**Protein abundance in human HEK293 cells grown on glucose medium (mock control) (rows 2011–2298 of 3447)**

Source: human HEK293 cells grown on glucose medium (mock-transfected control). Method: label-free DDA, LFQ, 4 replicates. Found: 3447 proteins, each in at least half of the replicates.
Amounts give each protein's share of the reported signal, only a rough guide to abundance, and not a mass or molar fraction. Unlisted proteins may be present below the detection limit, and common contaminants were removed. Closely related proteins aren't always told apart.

2011. IDH3G [43 ppm]
2012. FTO [42 ppm]
2013. NIT2 [42 ppm]
2014. PQBP1 [42 ppm]
2015. BAX [42 ppm]
2016. ATP6V1C1 [42 ppm]
2017. TIMM8A [42 ppm]
2018. LYPLA1 [42 ppm]
2019. RTF1 [42 ppm]
2020. CCDC25 [42 ppm]
2021. HMGN5 [42 ppm]
2022. PPP1R10 [42 ppm]
2023. RBBP9 [42 ppm]
2024. PRKAA1 [42 ppm]
2025. URI1 [42 ppm, detected in 2 of 4]
2026. PRCC [42 ppm]
2027. SEC62 [42 ppm, detected in 3 of 4]
2028. MRPL10 [42 ppm]
2029. UBR7 [41 ppm]
2030. PRIM1 [41 ppm, detected in 3 of 4]
2031. WDR6 [41 ppm]
2032. TMED4 [41 ppm]
2033. TBL2 [41 ppm]
2034. YTHDC2 [41 ppm]
2035. DENR [41 ppm, detected in 3 of 4]
2036. IMPA1 [41 ppm]
2037. EIF2B4 [41 ppm]
2038. MRPS33 [41 ppm]
2039. NUBP1 [41 ppm]
2040. ATP1B1 [41 ppm]
2041. CDH2 [41 ppm]
2042. TRIM33 [41 ppm]
2043. FAF1 [41 ppm]
2044. TMCO1 [41 ppm]
2045. TMED2 [41 ppm, detected in 2 of 4]
2046. CKAP2 [41 ppm]
2047. NT5DC2 [40 ppm]
2048. RNF2 [40 ppm]
2049. ASF1A [40 ppm, detected in 3 of 4]
2050. CERS2 [40 ppm]
2051. PLPBP [40 ppm]
2052. DDX52 [40 ppm]
2053. GOPC [40 ppm]
2054. SH3GLB2 [40 ppm]
2055. ATP6V1H [40 ppm, detected in 3 of 4]
2056. DDX10 [40 ppm]
2057. CORO1B [40 ppm, detected in 3 of 4]
2058. TPM1 [40 ppm]
2059. XAB2 [40 ppm]
2060. ARHGAP17 [40 ppm]
2061. POLA2 [40 ppm]
2062. MPHOSPH10 [40 ppm]
2063. HNRNPLL [40 ppm]
2064. RRM2 [40 ppm]
2065. NUCB1 [40 ppm, detected in 3 of 4]
2066. SAP30BP [39 ppm]
2067. AKT2 [39 ppm]
2068. MRPL45 [39 ppm]
2069. CADM1 [39 ppm]
2070. TERF2IP [39 ppm]
2071. DPM1 [39 ppm]
2072. KPNA1 [39 ppm]
2073. MTOR [39 ppm]
2074. APPL1 [39 ppm]
2075. C8orf33 [39 ppm]
2076. EXOSC1 [39 ppm]
2077. AURKB [39 ppm]
2078. CELF2 [39 ppm]
2079. GMDS [39 ppm]
2080. MMAB [39 ppm]
2081. POLR2G [39 ppm]
2082. AP3S1 [39 ppm]
2083. CDC27 [39 ppm]
2084. WDR26 [39 ppm]
2085. ECHDC1 [39 ppm]
2086. MRPL46 [39 ppm]
2087. CD99 [39 ppm, detected in 3 of 4]
2088. FRG1 [39 ppm]
2089. MRPL15 [39 ppm]
2090. RBM12B [39 ppm]
2091. SURF6 [39 ppm, detected in 3 of 4]
2092. ARL8B [38 ppm]
2093. MRPS6 [38 ppm]
2094. TNPO2 [38 ppm]
2095. CKS2 [38 ppm]
2096. NDUFB9 [38 ppm]
2097. FBLL1 [38 ppm, detected in 3 of 4]
2098. FAR1 [38 ppm]
2099. LYPLA2 [38 ppm]
2100. EPS15L1 [38 ppm]
2101. TUBB3 [38 ppm]
2102. FAIM [38 ppm]
2103. SDF2L1 [38 ppm]
2104. KYAT3 [38 ppm]
2105. ABCB7 [38 ppm]
2106. GNB2 [38 ppm]
2107. HEXA [38 ppm]
2108. MTX2 [38 ppm]
2109. CNOT3 [38 ppm]
2110. ADPRS [38 ppm]
2111. HEBP2 [38 ppm]
2112. DDRGK1 [38 ppm]
2113. MAVS [38 ppm]
2114. ACSL4 [38 ppm]
2115. THUMPD3 [38 ppm, detected in 3 of 4]
2116. FKBP2 [38 ppm]
2117. ATP6V1G1 [38 ppm, detected in 3 of 4]
2118. ZW10 [38 ppm]
2119. CAMK1 [38 ppm]
2120. POLR2I [38 ppm, detected in 3 of 4]
2121. CMTR1 [38 ppm]
2122. FERMT2 [38 ppm, detected in 3 of 4]
2123. NDUFA10 [37 ppm]
2124. CDK5 [37 ppm]
2125. OSBPL8 [37 ppm]
2126. ZNF622 [37 ppm]
2127. MRPS18B [37 ppm]
2128. MYO1D [37 ppm]
2129. MRPL39 [37 ppm]
2130. CBR3 [37 ppm]
2131. TCAF1 [37 ppm]
2132. MRPL48 [37 ppm]
2133. AMOT [37 ppm]
2134. EIF2B5 [37 ppm, detected in 3 of 4]
2135. NUCB2 [37 ppm]
2136. TMEM205 [37 ppm]
2137. DDX51 [37 ppm]
2138. LARS2 [37 ppm]
2139. ATP6V0A1 [37 ppm]
2140. GPT2 [37 ppm]
2141. CPSF2 [37 ppm]
2142. RPP30 [37 ppm]
2143. NHP2 [36 ppm]
2144. GIPC1 [36 ppm]
2145. RRP7A [36 ppm]
2146. SMARCD2 [36 ppm]
2147. GCDH [36 ppm]
2148. YY1 [36 ppm]
2149. SUCLG2 [36 ppm]
2150. HAX1 [36 ppm]
2151. UBE2G2 [36 ppm]
2152. ATP6V0D1 [36 ppm]
2153. HLA-C [36 ppm]
2154. LEMD3 [36 ppm]
2155. NOP10 [36 ppm]
2156. MRPS12 [36 ppm]
2157. AKAP8 [36 ppm]
2158. CRMP1 [36 ppm]
2159. CBFB [36 ppm]
2160. SPCS2 [36 ppm, detected in 3 of 4]
2161. FNTA [36 ppm]
2162. POLR1D [36 ppm]
2163. CCNT1 [36 ppm]
2164. ADPGK [36 ppm]
2165. RAD21 [36 ppm]
2166. UBXN4 [36 ppm, detected in 3 of 4]
2167. MRPL50 [36 ppm]
2168. GIT1 [36 ppm]
2169. GSK3A [36 ppm]
2170. MAK16 [36 ppm]
2171. LAMTOR1 [36 ppm]
2172. RAB35 [35 ppm, detected in 3 of 4]
2173. MRPL1 [35 ppm]
2174. DPP9 [35 ppm]
2175. ALDH6A1 [35 ppm]
2176. MRPL22 [35 ppm]
2177. BTAF1 [35 ppm]
2178. EGLN1 [35 ppm, detected in 3 of 4]
2179. GLMN [35 ppm]
2180. UBE2C [35 ppm]
2181. TIMM9 [35 ppm, detected in 2 of 4]
2182. SYPL1 [35 ppm]
2183. TOMM5 [35 ppm]
2184. CLPTM1 [35 ppm]
2185. PCYOX1 [35 ppm]
2186. AATF [35 ppm]
2187. NELFE [35 ppm]
2188. ATP6V1F [35 ppm, detected in 3 of 4]
2189. KIF2C [35 ppm]
2190. ZNF593 [35 ppm]
2191. NDUFV1 [35 ppm]
2192. CCDC137 [35 ppm]
2193. NHLRC2 [35 ppm]
2194. LRRC41 [35 ppm]
2195. PTRH2 [34 ppm, detected in 3 of 4]
2196. CGGBP1 [34 ppm]
2197. MRPL44 [34 ppm]
2198. GCLC [34 ppm]
2199. ABI1 [34 ppm]
2200. TP53BP1 [34 ppm]
2201. MRPL17 [34 ppm]
2202. SLC4A1AP [34 ppm]
2203. HEXIM1 [34 ppm]
2204. GPD2 [34 ppm]
2205. CDC16 [34 ppm]
2206. ATP5ME [34 ppm]
2207. WAPL [34 ppm]
2208. WDR33 [34 ppm]
2209. USP48 [34 ppm]
2210. ARL6IP4 [34 ppm, detected in 3 of 4]
2211. CKS1B [34 ppm]
2212. DHX36 [34 ppm]
2213. EMC7 [34 ppm]
2214. SNCA [34 ppm, detected in 3 of 4]
2215. PLEC [34 ppm]
2216. COPS8 [34 ppm, detected in 3 of 4]
2217. TRUB1 [33 ppm]
2218. PDHX [33 ppm]
2219. DNAJC3 [33 ppm]
2220. SDE2 [33 ppm]
2221. SCRN1 [33 ppm]
2222. MOB1A/MOB1B [33 ppm]
2223. ARL2 [33 ppm]
2224. ROMO1 [33 ppm, detected in 3 of 4]
2225. CMAS [33 ppm]
2226. CWC15 [33 ppm, detected in 3 of 4]
2227. CUL5 [33 ppm]
2228. MRPL9 [33 ppm]
2229. ORC3 [33 ppm]
2230. AGFG1 [33 ppm, detected in 3 of 4]
2231. ARRB2 [33 ppm]
2232. MRPL24 [33 ppm]
2233. OXSR1 [33 ppm]
2234. SLC25A4 [33 ppm]
2235. EMC2 [33 ppm]
2236. MRPS24 [33 ppm]
2237. GMPPB [33 ppm]
2238. PRKAG1 [33 ppm]
2239. AARSD1 [33 ppm]
2240. NCDN [33 ppm]
2241. VTA1 [33 ppm]
2242. PTRHD1 [33 ppm, detected in 3 of 4]
2243. TTC4 [33 ppm]
2244. POLE3 [33 ppm]
2245. KGD4 [33 ppm, detected in 3 of 4]
2246. CCNB1 [33 ppm]
2247. FBXO22 [32 ppm]
2248. ELP3 [32 ppm, detected in 3 of 4]
2249. HIBADH [32 ppm]
2250. PDCL3 [32 ppm, detected in 3 of 4]
2251. GSTK1 [32 ppm]
2252. ZMYM4 [32 ppm]
2253. MRPL49 [32 ppm]
2254. WDR70 [32 ppm]
2255. NDUFA7 [32 ppm]
2256. CDK12 [32 ppm]
2257. ANKFY1 [32 ppm]
2258. SSU72 [32 ppm]
2259. PSPH [32 ppm, detected in 3 of 4]
2260. CDK5RAP3 [32 ppm]
2261. COMT [32 ppm]
2262. FADS2 [32 ppm]
2263. POGZ [32 ppm]
2264. UNC119B [32 ppm]
2265. LEO1 [32 ppm]
2266. EXOSC9 [32 ppm, detected in 3 of 4]
2267. PYCR1 [32 ppm]
2268. NELFA [32 ppm]
2269. NADK2 [32 ppm]
2270. PINX1 [32 ppm]
2271. PPP4C [32 ppm]
2272. MRPL57 [32 ppm, detected in 3 of 4]
2273. TACC3 [32 ppm]
2274. COPS7B [32 ppm]
2275. NDUFS5 [32 ppm]
2276. CYB5A [32 ppm]
2277. UTP25 [32 ppm]
2278. CASP8 [32 ppm, detected in 3 of 4]
2279. LAMP2 [32 ppm, detected in 3 of 4]
2280. VAMP8 [32 ppm]
2281. MBNL1/MBNL2 [32 ppm]
2282. CIP2A [31 ppm, detected in 3 of 4]
2283. PPP4R3A [31 ppm]
2284. MBD3 [31 ppm, detected in 3 of 4]
2285. SAAL1 [31 ppm]
2286. HSDL2 [31 ppm]
2287. POLE [31 ppm]
2288. GMPR2 [31 ppm]
2289. COX17 [31 ppm, detected in 3 of 4]
2290. TXNDC9 [31 ppm]
2291. SMARCD1 [31 ppm]
2292. TIGAR [31 ppm, detected in 3 of 4]
2293. ORC2 [31 ppm, detected in 3 of 4]
2294. SUMF2 [31 ppm]
2295. CFAP20 [31 ppm]
2296. DNPEP [31 ppm]
2297. PAK1IP1 [31 ppm]
2298. RAB4A [31 ppm]